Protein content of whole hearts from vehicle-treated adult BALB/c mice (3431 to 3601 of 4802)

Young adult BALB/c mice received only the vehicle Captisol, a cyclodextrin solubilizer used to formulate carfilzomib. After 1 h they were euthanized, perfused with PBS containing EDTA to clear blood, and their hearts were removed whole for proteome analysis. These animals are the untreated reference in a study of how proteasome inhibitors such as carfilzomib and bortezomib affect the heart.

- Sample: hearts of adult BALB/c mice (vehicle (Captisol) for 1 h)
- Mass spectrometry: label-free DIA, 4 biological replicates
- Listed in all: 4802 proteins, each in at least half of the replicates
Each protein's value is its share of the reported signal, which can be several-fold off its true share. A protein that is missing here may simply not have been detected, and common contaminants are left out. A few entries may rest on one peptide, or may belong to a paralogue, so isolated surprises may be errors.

{"rank": 3431, "gene": "Lztfl1", "accession": "Q9JHQ5", "abundance (ppm)": 5.6, "detected in": "3/4"}
{"rank": 3432, "gene": "mKIAA0704", "accession": "Q6A012", "abundance (ppm)": 5.6, "detected in": "4/4"}
{"rank": 3433, "gene": "Rwdd1", "accession": "Q9CQK7", "abundance (ppm)": 5.6, "detected in": "4/4"}
{"rank": 3434, "gene": "Ifit3b", "accession": "E9PV48", "abundance (ppm)": 5.6, "detected in": "3/4"}
{"rank": 3435, "gene": "Rgs10", "accession": "Q9CQE5", "abundance (ppm)": 5.6, "detected in": "3/4"}
{"rank": 3436, "gene": "Dctpp1", "accession": "Q9QY93", "abundance (ppm)": 5.6, "detected in": "4/4"}
{"rank": 3437, "gene": "Atp5mj", "accession": "P56379", "abundance (ppm)": 5.6, "detected in": "4/4"}
{"rank": 3438, "gene": "Q9CYI0", "accession": "Q9CYI0", "abundance (ppm)": 5.6, "detected in": "4/4"}
{"rank": 3439, "gene": "Tpd52", "accession": "Q62393", "abundance (ppm)": 5.6, "detected in": "4/4"}
{"rank": 3440, "gene": "Trappc12", "accession": "Q8K2L8", "abundance (ppm)": 5.6, "detected in": "4/4"}
{"rank": 3441, "gene": "Taok1", "accession": "Q5F2E8", "abundance (ppm)": 5.6, "detected in": "4/4"}
{"rank": 3442, "gene": "Tcp11l2", "accession": "Q8K1H7", "abundance (ppm)": 5.6, "detected in": "4/4"}
{"rank": 3443, "gene": "Tmed1", "accession": "Q3V009", "abundance (ppm)": 5.6, "detected in": "4/4"}
{"rank": 3444, "gene": "Exoc7", "accession": "O35250", "abundance (ppm)": 5.6, "detected in": "4/4"}
{"rank": 3445, "gene": "Srek1", "accession": "Q8BZX4", "abundance (ppm)": 5.6, "detected in": "2/4"}
{"rank": 3446, "gene": "Mif4gd", "accession": "Q3UBZ5", "abundance (ppm)": 5.6, "detected in": "4/4"}
{"rank": 3447, "gene": "Pcsk1n", "accession": "Q9QXV0", "abundance (ppm)": 5.6, "detected in": "4/4"}
{"rank": 3448, "gene": "Coq2", "accession": "Q66JT7", "abundance (ppm)": 5.6, "detected in": "4/4"}
{"rank": 3449, "gene": "Fkbp1b", "accession": "Q9Z2I2", "abundance (ppm)": 5.5, "detected in": "2/4"}
{"rank": 3450, "gene": "Mrps21", "accession": "P58059", "abundance (ppm)": 5.5, "detected in": "4/4"}
{"rank": 3451, "gene": "Ccdc127", "accession": "Q3TC33", "abundance (ppm)": 5.5, "detected in": "4/4"}
{"rank": 3452, "gene": "Bop1", "accession": "P97452", "abundance (ppm)": 5.5, "detected in": "4/4"}
{"rank": 3453, "gene": "Ptpn1", "accession": "P35821", "abundance (ppm)": 5.5, "detected in": "4/4"}
{"rank": 3454, "gene": "Lrg1", "accession": "Q91XL1", "abundance (ppm)": 5.5, "detected in": "4/4"}
{"rank": 3455, "gene": "Ostc", "accession": "Q78XF5", "abundance (ppm)": 5.5, "detected in": "4/4"}
{"rank": 3456, "gene": "Tmem87a", "accession": "Q8BXN9", "abundance (ppm)": 5.5, "detected in": "3/4"}
{"rank": 3457, "gene": "Daam1", "accession": "Q8BPM0", "abundance (ppm)": 5.5, "detected in": "4/4"}
{"rank": 3458, "gene": "Chchd1", "accession": "Q9CQA6", "abundance (ppm)": 5.5, "detected in": "4/4"}
{"rank": 3459, "gene": "Lrrc8a", "accession": "Q80WG5", "abundance (ppm)": 5.5, "detected in": "3/4"}
{"rank": 3460, "gene": "Wasf2", "accession": "Q8BH43", "abundance (ppm)": 5.5, "detected in": "4/4"}
{"rank": 3461, "gene": "Hdac6", "accession": "Q9Z2V5", "abundance (ppm)": 5.5, "detected in": "4/4"}
{"rank": 3462, "gene": "Sntb1", "accession": "Q99L88", "abundance (ppm)": 5.5, "detected in": "4/4"}
{"rank": 3463, "gene": "Ahsa2", "accession": "Q8N9S3", "abundance (ppm)": 5.5, "detected in": "2/4"}
{"rank": 3464, "gene": "Tcea1", "accession": "P10711", "abundance (ppm)": 5.5, "detected in": "4/4"}
{"rank": 3465, "gene": "Stx8", "accession": "O88983", "abundance (ppm)": 5.5, "detected in": "4/4"}
{"rank": 3466, "gene": "Tmem70", "accession": "Q921N7", "abundance (ppm)": 5.5, "detected in": "4/4"}
{"rank": 3467, "gene": "Trim3", "accession": "Q9R1R2", "abundance (ppm)": 5.5, "detected in": "4/4"}
{"rank": 3468, "gene": "Nup133", "accession": "Q8R0G9", "abundance (ppm)": 5.5, "detected in": "3/4"}
{"rank": 3469, "gene": "Snrpa", "accession": "Q62189", "abundance (ppm)": 5.4, "detected in": "4/4"}
{"rank": 3470, "gene": "Nucb2", "accession": "P81117", "abundance (ppm)": 5.4, "detected in": "4/4"}
{"rank": 3471, "gene": "Acot11", "accession": "Q8VHQ9", "abundance (ppm)": 5.4, "detected in": "4/4"}
{"rank": 3472, "gene": "Cdc73", "accession": "Q8JZM7", "abundance (ppm)": 5.4, "detected in": "4/4"}
{"rank": 3473, "gene": "Irs1", "accession": "P35569", "abundance (ppm)": 5.4, "detected in": "3/4"}
{"rank": 3474, "gene": "Usp13", "accession": "Q5BKP2", "abundance (ppm)": 5.4, "detected in": "3/4"}
{"rank": 3475, "gene": "Slc25a1", "accession": "Q8JZU2", "abundance (ppm)": 5.4, "detected in": "4/4"}
{"rank": 3476, "gene": "Gbp9", "accession": "Q8BTS3", "abundance (ppm)": 5.4, "detected in": "4/4"}
{"rank": 3477, "gene": "Pnkd", "accession": "A0A0R4J1J1", "abundance (ppm)": 5.4, "detected in": "4/4"}
{"rank": 3478, "gene": "Ptbp3", "accession": "Q8BHD7", "abundance (ppm)": 5.4, "detected in": "4/4"}
{"rank": 3479, "gene": "Yipf3", "accession": "Q3UDR8", "abundance (ppm)": 5.4, "detected in": "4/4"}
{"rank": 3480, "gene": "Iigp1", "accession": "Q9QZ85", "abundance (ppm)": 5.4, "detected in": "4/4"}
{"rank": 3481, "gene": "Armt1", "accession": "A6H630", "abundance (ppm)": 5.4, "detected in": "3/4"}
{"rank": 3482, "gene": "Smtn", "accession": "D3Z3Q3", "abundance (ppm)": 5.4, "detected in": "2/4"}
{"rank": 3483, "gene": "Lbh", "accession": "Q9CX60", "abundance (ppm)": 5.4, "detected in": "4/4"}
{"rank": 3484, "gene": "Plxnd1", "accession": "Q3UH93", "abundance (ppm)": 5.3, "detected in": "2/4"}
{"rank": 3485, "gene": "Slc25a40", "accession": "Q8BGP6", "abundance (ppm)": 5.3, "detected in": "4/4"}
{"rank": 3486, "gene": "Ifi35", "accession": "Q9D8C4", "abundance (ppm)": 5.3, "detected in": "4/4"}
{"rank": 3487, "gene": "Crot", "accession": "Q9DC50", "abundance (ppm)": 5.3, "detected in": "4/4"}
{"rank": 3488, "gene": "Nars2", "accession": "Q8BGV0", "abundance (ppm)": 5.3, "detected in": "4/4"}
{"rank": 3489, "gene": "Ttc13", "accession": "A0A1L1SSC7", "abundance (ppm)": 5.3, "detected in": "2/4"}
{"rank": 3490, "gene": "Gmppa", "accession": "Q922H4", "abundance (ppm)": 5.3, "detected in": "4/4"}
{"rank": 3491, "gene": "Atp13a1", "accession": "Q9EPE9", "abundance (ppm)": 5.3, "detected in": "4/4"}
{"rank": 3492, "gene": "Dnajb5", "accession": "O89114", "abundance (ppm)": 5.3, "detected in": "4/4"}
{"rank": 3493, "gene": "Rpia", "accession": "P47968", "abundance (ppm)": 5.3, "detected in": "4/4"}
{"rank": 3494, "gene": "Pla2g15", "accession": "Q8VEB4", "abundance (ppm)": 5.3, "detected in": "3/4"}
{"rank": 3495, "gene": "Git1", "accession": "Q5F258", "abundance (ppm)": 5.3, "detected in": "4/4"}
{"rank": 3496, "gene": "Pcmtd1", "accession": "P59913", "abundance (ppm)": 5.3, "detected in": "4/4"}
{"rank": 3497, "gene": "Cox19", "accession": "Q8K0C8", "abundance (ppm)": 5.3, "detected in": "4/4"}
{"rank": 3498, "gene": "Lpin1", "accession": "Q91ZP3", "abundance (ppm)": 5.2, "detected in": "4/4"}
{"rank": 3499, "gene": "Agt", "accession": "P11859", "abundance (ppm)": 5.2, "detected in": "4/4"}
{"rank": 3500, "gene": "Upp1", "accession": "P52624", "abundance (ppm)": 5.2, "detected in": "4/4"}
{"rank": 3501, "gene": "Golt1b", "accession": "Q9CR60", "abundance (ppm)": 5.2, "detected in": "4/4"}
{"rank": 3502, "gene": "Saraf", "accession": "Q8R3Q0", "abundance (ppm)": 5.2, "detected in": "4/4"}
{"rank": 3503, "gene": "Arfip1", "accession": "G5E8V9", "abundance (ppm)": 5.2, "detected in": "4/4"}
{"rank": 3504, "gene": "Hemk2", "accession": "Q6SKR2", "abundance (ppm)": 5.2, "detected in": "4/4"}
{"rank": 3505, "gene": "Acot1", "accession": "O55137", "abundance (ppm)": 5.2, "detected in": "4/4"}
{"rank": 3506, "gene": "Rab33b", "accession": "O35963", "abundance (ppm)": 5.2, "detected in": "4/4"}
{"rank": 3507, "gene": "Cfd", "accession": "P03953", "abundance (ppm)": 5.2, "detected in": "4/4"}
{"rank": 3508, "gene": "Nsun4", "accession": "Q9CZ57", "abundance (ppm)": 5.2, "detected in": "4/4"}
{"rank": 3509, "gene": "Rab4b", "accession": "Q91ZR1", "abundance (ppm)": 5.2, "detected in": "4/4"}
{"rank": 3510, "gene": "Pcdh1", "accession": "Q8CFX3", "abundance (ppm)": 5.2, "detected in": "4/4"}
{"rank": 3511, "gene": "Tnks1bp1", "accession": "P58871", "abundance (ppm)": 5.2, "detected in": "2/4"}
{"rank": 3512, "gene": "Mapk8", "accession": "Q91Y86", "abundance (ppm)": 5.2, "detected in": "4/4"}
{"rank": 3513, "gene": "Plaat3", "accession": "Q8R3U1", "abundance (ppm)": 5.2, "detected in": "4/4"}
{"rank": 3514, "gene": "Cdan1", "accession": "Q8CC12", "abundance (ppm)": 5.2, "detected in": "3/4"}
{"rank": 3515, "gene": "Tgfb1i1", "accession": "Q62219", "abundance (ppm)": 5.2, "detected in": "4/4"}
{"rank": 3516, "gene": "Tspan8", "accession": "Q8R3G9", "abundance (ppm)": 5.2, "detected in": "3/4"}
{"rank": 3517, "gene": "Zyx", "accession": "Q62523", "abundance (ppm)": 5.2, "detected in": "4/4"}
{"rank": 3518, "gene": "Trim63", "accession": "A2A9L4", "abundance (ppm)": 5.2, "detected in": "4/4"}
{"rank": 3519, "gene": "Mycbp2", "accession": "Q7TPH6", "abundance (ppm)": 5.2, "detected in": "3/4"}
{"rank": 3520, "gene": "Ate1", "accession": "A0A1L1SQ41", "abundance (ppm)": 5.2, "detected in": "4/4"}
{"rank": 3521, "gene": "Copg2", "accession": "Q9QXK3", "abundance (ppm)": 5.2, "detected in": "4/4"}
{"rank": 3522, "gene": "Sdsl", "accession": "Q8R238", "abundance (ppm)": 5.2, "detected in": "4/4"}
{"rank": 3523, "gene": "Map4k4", "accession": "B2RUE8", "abundance (ppm)": 5.2, "detected in": "3/4"}
{"rank": 3524, "gene": "Syngr3", "accession": "Q8R191", "abundance (ppm)": 5.2, "detected in": "3/4"}
{"rank": 3525, "gene": "Zfr", "accession": "O88532", "abundance (ppm)": 5.1, "detected in": "4/4"}
{"rank": 3526, "gene": "Macroh2a2", "accession": "Q8CCK0", "abundance (ppm)": 5.1, "detected in": "4/4"}
{"rank": 3527, "gene": "Tmem161a", "accession": "Q8VCA6", "abundance (ppm)": 5.1, "detected in": "4/4"}
{"rank": 3528, "gene": "Them6", "accession": "Q80ZW2", "abundance (ppm)": 5.1, "detected in": "4/4"}
{"rank": 3529, "gene": "Plscr3", "accession": "Q9JIZ9", "abundance (ppm)": 5.1, "detected in": "3/4"}
{"rank": 3530, "gene": "Tmem259", "accession": "Q8CIV2", "abundance (ppm)": 5.1, "detected in": "4/4"}
{"rank": 3531, "gene": "Apcs", "accession": "P12246", "abundance (ppm)": 5.1, "detected in": "4/4"}
{"rank": 3532, "gene": "Pgam5", "accession": "Q8BX10", "abundance (ppm)": 5.1, "detected in": "4/4"}
{"rank": 3533, "gene": "Usp46", "accession": "P62069", "abundance (ppm)": 5.1, "detected in": "4/4"}
{"rank": 3534, "gene": "Myo9b", "accession": "Q9QY06", "abundance (ppm)": 5.1, "detected in": "4/4"}
{"rank": 3535, "gene": "Lmf2", "accession": "Q8C3X8", "abundance (ppm)": 5.1, "detected in": "4/4"}
{"rank": 3536, "gene": "Thumpd1", "accession": "Q99J36", "abundance (ppm)": 5.1, "detected in": "4/4"}
{"rank": 3537, "gene": "S100a4", "accession": "P07091", "abundance (ppm)": 5.1, "detected in": "4/4"}
{"rank": 3538, "gene": "Nedd8", "accession": "P29595", "abundance (ppm)": 5, "detected in": "4/4"}
{"rank": 3539, "gene": "Mrps18b", "accession": "Q99N84", "abundance (ppm)": 5, "detected in": "4/4"}
{"rank": 3540, "gene": "Lman2l", "accession": "P59481", "abundance (ppm)": 5, "detected in": "4/4"}
{"rank": 3541, "gene": "Cdkal1", "accession": "Q91WE6", "abundance (ppm)": 5, "detected in": "2/4"}
{"rank": 3542, "gene": "Fundc1", "accession": "Q9DB70", "abundance (ppm)": 5, "detected in": "4/4"}
{"rank": 3543, "gene": "Kcnq1", "accession": "P97414", "abundance (ppm)": 5, "detected in": "4/4"}
{"rank": 3544, "gene": "Mrpl10", "accession": "Q3TBW2", "abundance (ppm)": 5, "detected in": "4/4"}
{"rank": 3545, "gene": "Vac14", "accession": "Q80WQ2", "abundance (ppm)": 5, "detected in": "4/4"}
{"rank": 3546, "gene": "Sbk2", "accession": "P0C5K1", "abundance (ppm)": 5, "detected in": "4/4"}
{"rank": 3547, "gene": "Ero1a", "accession": "Q8R180", "abundance (ppm)": 5, "detected in": "4/4"}
{"rank": 3548, "gene": "Mical1", "accession": "Q8VDP3", "abundance (ppm)": 5, "detected in": "4/4"}
{"rank": 3549, "gene": "Pycr3", "accession": "Q9DCC4", "abundance (ppm)": 5, "detected in": "4/4"}
{"rank": 3550, "gene": "Rfk", "accession": "Q8CFV9", "abundance (ppm)": 5, "detected in": "4/4"}
{"rank": 3551, "gene": "Aasdhppt", "accession": "Q9CQF6", "abundance (ppm)": 5, "detected in": "4/4"}
{"rank": 3552, "gene": "Afm", "accession": "O89020", "abundance (ppm)": 5, "detected in": "4/4"}
{"rank": 3553, "gene": "Usp40", "accession": "Q8BWR4", "abundance (ppm)": 5, "detected in": "4/4"}
{"rank": 3554, "gene": "Ccdc9b", "accession": "A3KGF9", "abundance (ppm)": 5, "detected in": "4/4"}
{"rank": 3555, "gene": "Hmgn5", "accession": "Q9JL35", "abundance (ppm)": 4.9, "detected in": "4/4"}
{"rank": 3556, "gene": "Cad", "accession": "B2RQC6", "abundance (ppm)": 4.9, "detected in": "4/4"}
{"rank": 3557, "gene": "Srm", "accession": "Q64674", "abundance (ppm)": 4.9, "detected in": "4/4"}
{"rank": 3558, "gene": "Txndc15", "accession": "Q6P6J9", "abundance (ppm)": 4.9, "detected in": "4/4"}
{"rank": 3559, "gene": "Wwp1", "accession": "Q8BZZ3", "abundance (ppm)": 4.9, "detected in": "3/4"}
{"rank": 3560, "gene": "Tmem135", "accession": "Q9CYV5", "abundance (ppm)": 4.9, "detected in": "2/4"}
{"rank": 3561, "gene": "Tjap1", "accession": "Q9DCD5", "abundance (ppm)": 4.9, "detected in": "2/4"}
{"rank": 3562, "gene": "Htatsf1", "accession": "Q8BGC0", "abundance (ppm)": 4.9, "detected in": "4/4"}
{"rank": 3563, "gene": "Cyp2u1", "accession": "Q9CX98", "abundance (ppm)": 4.9, "detected in": "2/4"}
{"rank": 3564, "gene": "P4ha2", "accession": "Q60716", "abundance (ppm)": 4.9, "detected in": "4/4"}
{"rank": 3565, "gene": "Tmem30a", "accession": "Q8VEK0", "abundance (ppm)": 4.9, "detected in": "4/4"}
{"rank": 3566, "gene": "Ocrl", "accession": "Q6NVF0", "abundance (ppm)": 4.9, "detected in": "4/4"}
{"rank": 3567, "gene": "Yif1a", "accession": "Q91XB7", "abundance (ppm)": 4.9, "detected in": "4/4"}
{"rank": 3568, "gene": "V9GXA7", "accession": "V9GXA7", "abundance (ppm)": 4.9, "detected in": "3/4"}
{"rank": 3569, "gene": "Ppp1r8", "accession": "Q8R3G1", "abundance (ppm)": 4.9, "detected in": "3/4"}
{"rank": 3570, "gene": "Rft1", "accession": "Q8C3B8", "abundance (ppm)": 4.9, "detected in": "4/4"}
{"rank": 3571, "gene": "Dusp23", "accession": "Q6NT99", "abundance (ppm)": 4.9, "detected in": "4/4"}
{"rank": 3572, "gene": "Srsf10", "accession": "Q9R0U0", "abundance (ppm)": 4.9, "detected in": "4/4"}
{"rank": 3573, "gene": "Tnik", "accession": "B2RQ80", "abundance (ppm)": 4.9, "detected in": "3/4"}
{"rank": 3574, "gene": "Mtr", "accession": "A6H5Y3", "abundance (ppm)": 4.9, "detected in": "3/4"}
{"rank": 3575, "gene": "Hectd3", "accession": "Q3U487", "abundance (ppm)": 4.9, "detected in": "3/4"}
{"rank": 3576, "gene": "Cox18", "accession": "B7ZNW4", "abundance (ppm)": 4.8, "detected in": "4/4"}
{"rank": 3577, "gene": "Znf326", "accession": "O88291", "abundance (ppm)": 4.8, "detected in": "4/4"}
{"rank": 3578, "gene": "Mtpap", "accession": "Q9D0D3", "abundance (ppm)": 4.8, "detected in": "4/4"}
{"rank": 3579, "gene": "D3Ertd751e", "accession": "Q8BGN2", "abundance (ppm)": 4.8, "detected in": "4/4"}
{"rank": 3580, "gene": "Svs4", "accession": "P18419", "abundance (ppm)": 4.8, "detected in": "4/4"}
{"rank": 3581, "gene": "Ushbp1", "accession": "Q8R370", "abundance (ppm)": 4.8, "detected in": "4/4"}
{"rank": 3582, "gene": "E9QLT0", "accession": "E9QLT0", "abundance (ppm)": 4.8, "detected in": "4/4"}
{"rank": 3583, "gene": "Gpat3", "accession": "Q8C0N2", "abundance (ppm)": 4.8, "detected in": "4/4"}
{"rank": 3584, "gene": "Brk1", "accession": "Q91VR8", "abundance (ppm)": 4.8, "detected in": "4/4"}
{"rank": 3585, "gene": "Ppfibp2", "accession": "O35711", "abundance (ppm)": 4.8, "detected in": "2/4"}
{"rank": 3586, "gene": "E0CYV9", "accession": "E0CYV9", "abundance (ppm)": 4.8, "detected in": "4/4"}
{"rank": 3587, "gene": "Uchl1", "accession": "Q9R0P9", "abundance (ppm)": 4.8, "detected in": "3/4"}
{"rank": 3588, "gene": "Ptpn23", "accession": "Q6PB44", "abundance (ppm)": 4.8, "detected in": "3/4"}
{"rank": 3589, "gene": "Pex16", "accession": "Q91XC9", "abundance (ppm)": 4.8, "detected in": "4/4"}
{"rank": 3590, "gene": "Nt5dc2", "accession": "A0A2I3BR81", "abundance (ppm)": 4.8, "detected in": "3/4"}
{"rank": 3591, "gene": "Ube2a", "accession": "Q9Z255", "abundance (ppm)": 4.8, "detected in": "2/4"}
{"rank": 3592, "gene": "Epb41l3", "accession": "A0A286YCT6", "abundance (ppm)": 4.8, "detected in": "4/4"}
{"rank": 3593, "gene": "Cnot11", "accession": "Q9CWN7", "abundance (ppm)": 4.8, "detected in": "2/4"}
{"rank": 3594, "gene": "Dst", "accession": "A0A087WPR7", "abundance (ppm)": 4.8, "detected in": "2/4"}
{"rank": 3595, "gene": "Map1b", "accession": "P14873", "abundance (ppm)": 4.8, "detected in": "2/4"}
{"rank": 3596, "gene": "Zc3h18", "accession": "Q0P678", "abundance (ppm)": 4.8, "detected in": "3/4"}
{"rank": 3597, "gene": "Arhgef10l", "accession": "A2AWP8", "abundance (ppm)": 4.8, "detected in": "4/4"}
{"rank": 3598, "gene": "Trappc9", "accession": "Q3U0M1", "abundance (ppm)": 4.7, "detected in": "4/4"}
{"rank": 3599, "gene": "Commd4", "accession": "Q9CQ02", "abundance (ppm)": 4.7, "detected in": "4/4"}
{"rank": 3600, "gene": "Rpa3", "accession": "Q9CQ71", "abundance (ppm)": 4.7, "detected in": "4/4"}
{"rank": 3601, "gene": "Fbxw5", "accession": "Q9QXW2", "abundance (ppm)": 4.7, "detected in": "4/4"}